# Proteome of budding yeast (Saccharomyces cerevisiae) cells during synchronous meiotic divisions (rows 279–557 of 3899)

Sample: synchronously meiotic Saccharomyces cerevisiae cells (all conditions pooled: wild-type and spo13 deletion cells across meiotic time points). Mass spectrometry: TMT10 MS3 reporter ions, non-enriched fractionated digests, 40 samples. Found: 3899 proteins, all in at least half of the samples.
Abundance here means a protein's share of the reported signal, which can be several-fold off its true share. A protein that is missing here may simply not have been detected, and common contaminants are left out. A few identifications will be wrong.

| gene | protein | share (%) | detected in |
| --- | --- | --- | --- |
| STF1 | F(1)-ATPase inhibitor STF1, mitochondrial | 0.089 | 40/40 |
| SHM1 | Serine hydroxymethyltransferase, mitochondrial | 0.089 | 40/40 |
| YNL134C | Uncharacterized protein YNL134C | 0.088 | 40/40 |
| SIS1 | Protein SIS1 | 0.088 | 40/40 |
| YHR202W | Uncharacterized protein YHR202W | 0.088 | 40/40 |
| CDC60 | Leucine--tRNA ligase, cytoplasmic | 0.087 | 40/40 |
| GCY1 | Glycerol 2-dehydrogenase (NADP(+)) | 0.087 | 40/40 |
| TPM2 | Tropomyosin-2 | 0.087 | 40/40 |
| SPR3 | Sporulation-regulated protein 3 | 0.087 | 40/40 |
| SFC1 | Succinate/fumarate mitochondrial transporter | 0.087 | 40/40 |
| DLD1 | D-lactate dehydrogenase [cytochrome] 1, mitochondrial | 0.087 | 40/40 |
| ADE12 | Adenylosuccinate synthetase | 0.087 | 40/40 |
| OLA1 | Obg-like ATPase 1 | 0.087 | 40/40 |
| SOD2 | Superoxide dismutase [Mn], mitochondrial | 0.086 | 40/40 |
| HHF1 | Histone H4 | 0.086 | 40/40 |
| ARE2 | Sterol O-acyltransferase 2 | 0.085 | 40/40 |
| ARG5,6 | Protein ARG5,6, mitochondrial | 0.085 | 40/40 |
| GRE3 | NADPH-dependent aldose reductase GRE3 | 0.084 | 40/40 |
| AIM9 | Altered inheritance of mitochondria protein 9, mitochondrial | 0.084 | 40/40 |
| YCP4 | Flavoprotein-like protein YCP4 | 0.084 | 40/40 |
| NOP1 | rRNA 2'-O-methyltransferase fibrillarin | 0.083 | 40/40 |
| TUB1 | Tubulin alpha-1 chain | 0.083 | 40/40 |
| ILV2 | Acetolactate synthase catalytic subunit, mitochondrial | 0.083 | 40/40 |
| GVP36 | Protein GVP36 | 0.083 | 40/40 |
| CCT7 | T-complex protein 1 subunit eta | 0.083 | 40/40 |
| COX4 | Cytochrome c oxidase subunit 4, mitochondrial | 0.083 | 40/40 |
| RPL34B/RPL34A | Large ribosomal subunit protein eL34B | 0.082 | 40/40 |
| RNR4 | Ribonucleoside-diphosphate reductase small chain 2 | 0.082 | 40/40 |
| THS1 | Threonine--tRNA ligase, cytoplasmic | 0.082 | 40/40 |
| GUA1 | GMP synthase [glutamine-hydrolyzing] | 0.082 | 40/40 |
| APE1 | Vacuolar aminopeptidase 1 | 0.082 | 40/40 |
| INH1 | F(1)-ATPase inhibitor IF(1), mitochondrial | 0.081 | 40/40 |
| BCY1 | cAMP-dependent protein kinase regulatory subunit | 0.081 | 40/40 |
| RPS25B/RPS25A | Small ribosomal subunit protein eS25B | 0.081 | 40/40 |
| TRP5 | Tryptophan synthase | 0.08 | 40/40 |
| LAP3 | Cysteine proteinase 1, mitochondrial | 0.08 | 40/40 |
| CDC37 | Hsp90 co-chaperone Cdc37 | 0.08 | 40/40 |
| PHO88 | SRP-independent targeting protein 3 | 0.079 | 40/40 |
| AGX1 | Alanine--glyoxylate aminotransferase 1 | 0.079 | 40/40 |
| RPS10B | Small ribosomal subunit protein eS10B | 0.079 | 40/40 |
| RTN1 | Reticulon-like protein 1 | 0.079 | 40/40 |
| OYE2 | NADPH dehydrogenase 2 | 0.079 | 40/40 |
| NCP1 | NADPH--cytochrome P450 reductase | 0.079 | 40/40 |
| ATP17 | ATP synthase subunit f, mitochondrial | 0.079 | 40/40 |
| CRP1 | Cruciform DNA-recognizing protein 1 | 0.078 | 40/40 |
| ZWF1 | Glucose-6-phosphate 1-dehydrogenase | 0.078 | 40/40 |
| HSP42 | Heat shock protein 42 | 0.078 | 40/40 |
| POT1 | 3-ketoacyl-CoA thiolase, peroxisomal | 0.078 | 40/40 |
| VMA4 | V-type proton ATPase subunit E | 0.078 | 40/40 |
| RDL2 | Thiosulfate sulfurtransferase RDL2, mitochondrial | 0.078 | 40/40 |
| YMR196W | Uncharacterized protein YMR196W | 0.078 | 40/40 |
| RPL35A | NCSL01000030.1 34143-34986 ORF Verified Ribosomal 60S subunit protein L35A | 0.078 | 40/40 |
| ERG20 | Farnesyl pyrophosphate synthase | 0.077 | 40/40 |
| HOM2 | Aspartate-semialdehyde dehydrogenase | 0.077 | 40/40 |
| RPS12 | Small ribosomal subunit protein eS12 | 0.077 | 40/40 |
| RPL20B/RPL20A | Large ribosomal subunit protein eL20B | 0.077 | 40/40 |
| SHE10 | Outer spore wall assembly protein SHE10 | 0.077 | 40/40 |
| HSP10 | 10 kDa heat shock protein, mitochondrial | 0.076 | 40/40 |
| CLC1 | Clathrin light chain | 0.076 | 40/40 |
| RPN5 | 26S proteasome regulatory subunit RPN5 | 0.076 | 40/40 |
| YSW1 | Spore-specific protein YSW1 | 0.075 | 40/40 |
| MNP1 | Large ribosomal subunit protein bL12m | 0.075 | 40/40 |
| SMC1 | Structural maintenance of chromosomes protein 1 | 0.074 | 40/40 |
| RKI1 | Ribose-5-phosphate isomerase | 0.074 | 40/40 |
| RVB1 | RuvB-like protein 1 | 0.074 | 40/40 |
| PRE5 | Proteasome subunit alpha type-6 | 0.074 | 40/40 |
| NDE1 | External NADH-ubiquinone oxidoreductase 1, mitochondrial | 0.074 | 40/40 |
| SEC14 | SEC14 cytosolic factor | 0.074 | 40/40 |
| DMC1 | Meiotic recombination protein DMC1 | 0.074 | 40/40 |
| CCT2 | T-complex protein 1 subunit beta | 0.073 | 40/40 |
| SUI2 | Eukaryotic translation initiation factor 2 subunit alpha | 0.073 | 40/40 |
| THR4 | Threonine synthase | 0.073 | 40/40 |
| RPL33B | Large ribosomal subunit protein eL33B | 0.073 | 40/40 |
| VTC3 | Vacuolar transporter chaperone 3 complex subunit 3 | 0.073 | 40/40 |
| RPN7 | 26S proteasome regulatory subunit RPN7 | 0.072 | 40/40 |
| YPR127W | Putative pyridoxal reductase | 0.072 | 40/40 |
| TYS1 | Tyrosine--tRNA ligase, cytoplasmic | 0.072 | 40/40 |
| QRI1 | UDP-N-acetylglucosamine pyrophosphorylase | 0.072 | 40/40 |
| ABP1 | Actin-binding protein | 0.071 | 40/40 |
| DBP1 | ATP-dependent RNA helicase DBP1 | 0.071 | 40/40 |
| PRD1 | Saccharolysin | 0.071 | 40/40 |
| IDP1 | Isocitrate dehydrogenase [NADP], mitochondrial | 0.071 | 40/40 |
| ECM33 | Cell wall protein ECM33 | 0.071 | 40/40 |
| CCT5 | T-complex protein 1 subunit epsilon | 0.07 | 40/40 |
| CTA1 | Peroxisomal catalase A | 0.07 | 40/40 |
| GLC3 | 1,4-alpha-glucan-branching enzyme | 0.07 | 40/40 |
| CCP1 | Cytochrome c peroxidase, mitochondrial | 0.07 | 40/40 |
| MMF1 | Protein MMF1, mitochondrial | 0.07 | 40/40 |
| ZUO1 | Zuotin | 0.07 | 40/40 |
| VMA13 | V-type proton ATPase subunit H | 0.069 | 40/40 |
| YML026C | NCSL01000001.1 365239-366080 ORF Verified Protein component of the small (40S) ribosomal subunit | 0.069 | 40/40 |
| TRX2 | Thioredoxin-2 | 0.069 | 40/40 |
| YDR341C | Arginine--tRNA ligase, cytoplasmic | 0.069 | 40/40 |
| NPL3 | Serine/arginine (SR)-type shuttling mRNA binding protein NPL3 | 0.069 | 40/40 |
| HNT1 | Adenosine 5'-monophosphoramidase HNT1 | 0.069 | 40/40 |
| TIF3 | Eukaryotic translation initiation factor 4B | 0.069 | 40/40 |
| MIC60 | MICOS complex subunit MIC60 | 0.069 | 40/40 |
| EGD1 | Nascent polypeptide-associated complex subunit beta-1 | 0.069 | 40/40 |
| GAS1 | 1,3-beta-glucanosyltransferase GAS1 | 0.068 | 40/40 |
| RPL42A | NCSL01000011.1 77817-78649 ORF Verified Ribosomal 60S subunit protein L42A | 0.068 | 40/40 |
| FET5 | Iron transport multicopper oxidase FET5 | 0.068 | 40/40 |
| FUN12 | Eukaryotic translation initiation factor 5B | 0.068 | 40/40 |
| RPT2 | 26S proteasome regulatory subunit 4 homolog | 0.067 | 40/40 |
| PNC1 | Nicotinamidase | 0.067 | 40/40 |
| UGA1 | 4-aminobutyrate aminotransferase | 0.067 | 40/40 |
| RPS27A/RPS27B | Small ribosomal subunit protein eS27A | 0.067 | 40/40 |
| CDC28 | Cyclin-dependent kinase 1 | 0.066 | 40/40 |
| YMR226C | NADP-dependent 3-hydroxy acid dehydrogenase | 0.064 | 40/40 |
| RLI1 | Translation initiation factor RLI1 | 0.064 | 40/40 |
| IDI1 | Isopentenyl-diphosphate delta-isomerase | 0.064 | 40/40 |
| SLK19 | Kinetochore protein SLK19 | 0.064 | 40/40 |
| ADE2 | Phosphoribosylaminoimidazole carboxylase | 0.064 | 40/40 |
| DNM1 | Dynamin-related protein DNM1 | 0.064 | 40/40 |
| RPL36B | Large ribosomal subunit protein eL36B | 0.064 | 40/40 |
| GET3 | ATPase GET3 | 0.064 | 40/40 |
| DCS1 | m7GpppX diphosphatase | 0.064 | 40/40 |
| COX5A | Cytochrome c oxidase subunit 5A, mitochondrial | 0.064 | 40/40 |
| MBF1 | Multiprotein-bridging factor 1 | 0.063 | 40/40 |
| FKS3 | 1,3-beta-glucan synthase component FKS3 | 0.063 | 40/40 |
| UBP6 | Ubiquitin carboxyl-terminal hydrolase 6 | 0.063 | 40/40 |
| RPL24A | Large ribosomal subunit protein eL24A | 0.063 | 40/40 |
| SUP45 | Eukaryotic peptide chain release factor subunit 1 | 0.063 | 40/40 |
| HHT1 | Histone H3 | 0.062 | 40/40 |
| SSA4 | Heat shock protein SSA4 | 0.062 | 40/40 |
| MDH2 | Malate dehydrogenase, cytoplasmic | 0.062 | 40/40 |
| RPL21A/RPL21B | Large ribosomal subunit protein eL21A | 0.061 | 40/40 |
| YHB1 | Flavohemoprotein | 0.061 | 40/40 |
| ILS1 | Isoleucine--tRNA ligase, cytoplasmic | 0.061 | 40/40 |
| PYK2 | Pyruvate kinase 2 | 0.061 | 40/40 |
| SEC26 | Coatomer subunit beta | 0.061 | 40/40 |
| ARO9 | Aromatic amino acid aminotransferase 2 | 0.061 | 40/40 |
| KRS1 | Lysine--tRNA ligase, cytoplasmic | 0.06 | 40/40 |
| HYP2 | Eukaryotic translation initiation factor 5A-1 | 0.06 | 40/40 |
| DED81 | Asparagine--tRNA ligase, cytoplasmic | 0.06 | 40/40 |
| RPS28A/RPS28B | Small ribosomal subunit protein eS28A | 0.06 | 40/40 |
| YHR020W | Putative proline--tRNA ligase YHR020W | 0.06 | 40/40 |
| TIF5 | Eukaryotic translation initiation factor 5 | 0.06 | 40/40 |
| RPS7B | Small ribosomal subunit protein eS7B | 0.059 | 40/40 |
| CUB1 | Cu(2+) suppressing and bleomycin sensitive protein 1 | 0.059 | 40/40 |
| RPP2B | Large ribosomal subunit protein P2B | 0.059 | 40/40 |
| SAC6 | Fimbrin | 0.059 | 40/40 |
| ARO4 | Phospho-2-dehydro-3-deoxyheptonate aldolase, tyrosine-inhibited | 0.059 | 40/40 |
| AYR1 | NADPH-dependent 1-acyldihydroxyacetone phosphate reductase | 0.059 | 40/40 |
| MDJ1 | DnaJ homolog 1, mitochondrial | 0.058 | 40/40 |
| NIP1 | Eukaryotic translation initiation factor 3 subunit C | 0.058 | 40/40 |
| PYP1 | Polyol phosphate phosphatase PYP1 | 0.058 | 40/40 |
| YTA12 | Mitochondrial inner membrane m-AAA protease component YTA12 | 0.058 | 40/40 |
| YMR31 | Alpha-ketoglutarate dehydrogenase subunit 4, mitochondrial | 0.058 | 40/40 |
| RPL6A | Large ribosomal subunit protein eL6A | 0.058 | 40/40 |
| TCP1 | T-complex protein 1 subunit alpha | 0.058 | 40/40 |
| RNA1 | Ran GTPase-activating protein 1 | 0.057 | 40/40 |
| SEC21 | Coatomer subunit gamma | 0.057 | 40/40 |
| RNR2 | Ribonucleoside-diphosphate reductase small chain 1 | 0.057 | 40/40 |
| FRD1 | Fumarate reductase 1 | 0.057 | 40/40 |
| HFD1 | Fatty aldehyde dehydrogenase HFD1 | 0.056 | 40/40 |
| MSC1 | Meiotic sister chromatid recombination protein 1 | 0.056 | 40/40 |
| ARF1 | ADP-ribosylation factor 1 | 0.056 | 40/40 |
| CYT1 | Cytochrome c1, heme protein, mitochondrial | 0.056 | 40/40 |
| RPS21A | Small ribosomal subunit protein eS21A | 0.056 | 40/40 |
| COP1 | Coatomer subunit alpha | 0.056 | 40/40 |
| RPN8 | 26S proteasome regulatory subunit RPN8 | 0.056 | 40/40 |
| RGI2 | Respiratory growth induced protein 2 | 0.056 | 40/40 |
| RPN6 | 26S proteasome regulatory subunit RPN6 | 0.056 | 40/40 |
| STO1 | Nuclear cap-binding protein complex subunit 1 | 0.055 | 40/40 |
| SRT1 | Dehydrodolichyl diphosphate synthase complex subunit SRT1 | 0.055 | 40/40 |
| DPM1 | Dolichol-phosphate mannosyltransferase | 0.055 | 40/40 |
| WTM1 | Transcriptional modulator WTM1 | 0.055 | 40/40 |
| VNX1 | Low affinity vacuolar monovalent cation/H(+) antiporter | 0.055 | 40/40 |
| YMR099C | Glucose-6-phosphate 1-epimerase | 0.055 | 40/40 |
| LYS12 | Homoisocitrate dehydrogenase, mitochondrial | 0.055 | 40/40 |
| FRS1 | Phenylalanine--tRNA ligase beta subunit | 0.054 | 40/40 |
| TOP2 | DNA topoisomerase 2 | 0.054 | 40/40 |
| PRT1 | Eukaryotic translation initiation factor 3 subunit B | 0.054 | 40/40 |
| ZTA1 | Probable quinone oxidoreductase | 0.054 | 40/40 |
| COX13 | Cytochrome c oxidase subunit 13, mitochondrial | 0.054 | 40/40 |
| ATG8 | Autophagy-related protein 8 | 0.054 | 40/40 |
| RPL27A/RPL27B | Large ribosomal subunit protein eL27A | 0.054 | 40/40 |
| PAA1 | Polyamine N-acetyltransferase 1 | 0.054 | 40/40 |
| TIF34 | Eukaryotic translation initiation factor 3 subunit I | 0.054 | 40/40 |
| CMD1 | Calmodulin | 0.054 | 40/40 |
| THI6 | Thiamine biosynthetic bifunctional enzyme | 0.054 | 40/40 |
| PDX1 | Pyruvate dehydrogenase complex protein X component, mitochondrial | 0.054 | 40/40 |
| HIS4 | Histidine biosynthesis trifunctional protein | 0.054 | 40/40 |
| BAT1 | Branched-chain-amino-acid aminotransferase, mitochondrial | 0.054 | 40/40 |
| GUK1 | Guanylate kinase | 0.054 | 40/40 |
| RPL37A | Large ribosomal subunit protein eL37A | 0.054 | 40/40 |
| RPN12 | 26S proteasome regulatory subunit RPN12 | 0.053 | 40/40 |
| GAS2 | 1,3-beta-glucanosyltransferase GAS2 | 0.053 | 40/40 |
| UBC5 | Ubiquitin-conjugating enzyme E2-16 kDa | 0.053 | 40/40 |
| GLR1 | Glutathione reductase | 0.053 | 40/40 |
| BBC1 | Myosin tail region-interacting protein MTI1 | 0.053 | 40/40 |
| SSD1 | Protein SSD1 | 0.053 | 40/40 |
| PRE9 | Proteasome subunit alpha type-3 | 0.053 | 40/40 |
| EDE1 | EH domain-containing and endocytosis protein 1 | 0.053 | 40/40 |
| RVS161 | Reduced viability upon starvation protein 161 | 0.053 | 40/40 |
| YRB1 | Ran-specific GTPase-activating protein 1 | 0.053 | 40/40 |
| ADE16 | Bifunctional purine biosynthesis protein ADE16 | 0.052 | 40/40 |
| YPL225W | Protein PBDC1 homolog | 0.052 | 40/40 |
| HCR1 | Eukaryotic translation initiation factor 3 subunit J | 0.052 | 40/40 |
| CRN1 | Coronin-like protein | 0.052 | 40/40 |
| GRX2 | Glutaredoxin-2 | 0.052 | 40/40 |
| RPL16B | Large ribosomal subunit protein uL13B | 0.052 | 40/40 |
| CDC10 | Cell division control protein 10 | 0.051 | 40/40 |
| SPT16 | FACT complex subunit SPT16 | 0.051 | 40/40 |
| PRP5 | Pre-mRNA-processing ATP-dependent RNA helicase PRP5 | 0.051 | 40/40 |
| RPN3 | 26S proteasome regulatory subunit RPN3 | 0.051 | 40/40 |
| SEC23 | Protein transport protein SEC23 | 0.05 | 40/40 |
| DBP5 | ATP-dependent RNA helicase DBP5 | 0.05 | 40/40 |
| RPS29A | Small ribosomal subunit protein uS14A | 0.05 | 40/40 |
| RPN11 | Ubiquitin carboxyl-terminal hydrolase RPN11 | 0.05 | 40/40 |
| PRE1 | Proteasome subunit beta type-4 | 0.05 | 40/40 |
| SBA1 | Co-chaperone protein SBA1 | 0.05 | 40/40 |
| THI20 | Hydroxymethylpyrimidine/phosphomethylpyrimidine kinase THI20 | 0.05 | 40/40 |
| TPD3 | Protein phosphatase PP2A regulatory subunit A | 0.05 | 40/40 |
| PIM1 | Lon protease homolog, mitochondrial | 0.049 | 40/40 |
| ILV6 | Acetolactate synthase small subunit, mitochondrial | 0.049 | 40/40 |
| NUP2 | Nucleoporin NUP2 | 0.049 | 40/40 |
| MEF1 | Elongation factor G, mitochondrial | 0.049 | 40/40 |
| SEC24 | Protein transport protein SEC24 | 0.049 | 40/40 |
| PRE10 | Probable proteasome subunit alpha type-7 | 0.049 | 40/40 |
| CCT4 | T-complex protein 1 subunit delta | 0.049 | 40/40 |
| NCL1 | Multisite-specific tRNA:(cytosine-C(5))-methyltransferase | 0.049 | 40/40 |
| PHB1 | Prohibitin-1 | 0.049 | 40/40 |
| ARB1 | ABC transporter ATP-binding protein ARB1 | 0.048 | 40/40 |
| POL30 | Proliferating cell nuclear antigen | 0.048 | 40/40 |
| HTS1 | Histidine--tRNA ligase, mitochondrial | 0.048 | 40/40 |
| MDM38 | Mitochondrial distribution and morphology protein 38 | 0.048 | 40/40 |
| MET17 | Homocysteine/cysteine synthase | 0.048 | 40/40 |
| ERV25 | Endoplasmic reticulum vesicle protein 25 | 0.048 | 40/40 |
| GAL7 | Galactose-1-phosphate uridylyltransferase | 0.048 | 39/40 |
| APA1 | Protein APA1 | 0.048 | 40/40 |
| GPP2 | Glycerol-1-phosphate phosphohydrolase 2 | 0.048 | 40/40 |
| SEC18 | Vesicular-fusion protein SEC18 | 0.048 | 40/40 |
| YKT6 | Synaptobrevin homolog YKT6 | 0.048 | 40/40 |
| SEC13 | Protein transport protein SEC13 | 0.048 | 40/40 |
| YBR056W | Uncharacterized glycosyl hydrolase YBR056W | 0.048 | 40/40 |
| TDA3 | Putative oxidoreductase TDA3 | 0.048 | 40/40 |
| HHO1 | Histone H1 | 0.048 | 40/40 |
| RPS22B/RPS22A | Small ribosomal subunit protein uS8B | 0.048 | 40/40 |
| GOR1 | Glyoxylate reductase 1 | 0.048 | 40/40 |
| YME2 | Mitochondrial escape protein 2 | 0.047 | 40/40 |
| ILV3 | Dihydroxy-acid dehydratase, mitochondrial | 0.047 | 40/40 |
| TSL1 | Trehalose synthase complex regulatory subunit TSL1 | 0.047 | 40/40 |
| RVB2 | RuvB-like protein 2 | 0.047 | 40/40 |
| FMP52 | Protein FMP52, mitochondrial | 0.047 | 40/40 |
| TIM44 | Mitochondrial import inner membrane translocase subunit TIM44 | 0.047 | 40/40 |
| PRO3 | Pyrroline-5-carboxylate reductase | 0.047 | 40/40 |
| MLC1 | Myosin light chain 1 | 0.047 | 40/40 |
| GSC2 | 1,3-beta-glucan synthase component GSC2 | 0.047 | 40/40 |
| YRA1 | RNA annealing protein YRA1 | 0.047 | 40/40 |
| EHD3 | Small ribosomal subunit protein mS47 | 0.046 | 40/40 |
| SLA2 | Protein SLA2 | 0.046 | 40/40 |
| DDI1 | DNA damage-inducible protein 1 | 0.046 | 40/40 |
| FRS2 | Phenylalanine--tRNA ligase alpha subunit | 0.046 | 40/40 |
| ARO3 | Phospho-2-dehydro-3-deoxyheptonate aldolase, phenylalanine-inhibited | 0.046 | 40/40 |
| POB3 | FACT complex subunit POB3 | 0.046 | 40/40 |
| TIF4631 | Eukaryotic initiation factor 4F subunit p150 | 0.046 | 40/40 |
| GSY2 | Glycogen [starch] synthase isoform 2 | 0.045 | 40/40 |
| GRX5 | Monothiol glutaredoxin-5, mitochondrial | 0.045 | 40/40 |
| MVD1 | Diphosphomevalonate decarboxylase | 0.045 | 40/40 |
| PHO8 | Repressible alkaline phosphatase | 0.045 | 40/40 |
| TRX1 | Thioredoxin-1 | 0.045 | 40/40 |
| STE24 | CAAX prenyl protease 1 | 0.045 | 40/40 |
| GPT2 | Glycerol-3-phosphate O-acyltransferase 2 | 0.045 | 40/40 |
| NAB3 | Nuclear polyadenylated RNA-binding protein 3 | 0.045 | 40/40 |
| TIF11 | Eukaryotic translation initiation factor 1A | 0.045 | 40/40 |
| IME2 | Meiosis induction protein kinase IME2/SME1 | 0.045 | 40/40 |
| RPS29B | Small ribosomal subunit protein uS14B | 0.044 | 40/40 |
| TFS1 | Carboxypeptidase Y inhibitor | 0.044 | 40/40 |
| CDC12 | Cell division control protein 12 | 0.044 | 40/40 |
| YPR043W | NCSL01000005.1 121901-122582 ORF Verified Ribosomal 60S subunit protein L43A | 0.044 | 40/40 |
| YOL057W | Probable dipeptidyl peptidase 3 | 0.044 | 40/40 |
| MSS116 | ATP-dependent RNA helicase MSS116, mitochondrial | 0.044 | 40/40 |
| YFR006W | Uncharacterized peptidase YFR006W | 0.043 | 40/40 |
| AIP1 | Actin-interacting protein 1 | 0.043 | 40/40 |
| XRN1 | 5'-3' exoribonuclease 1 | 0.043 | 40/40 |
| CRM1 | Exportin-1 | 0.043 | 40/40 |
| SPE3 | Spermidine synthase SPE3 | 0.043 | 40/40 |
| SPF1 | Endoplasmic reticulum transmembrane helix translocase | 0.043 | 40/40 |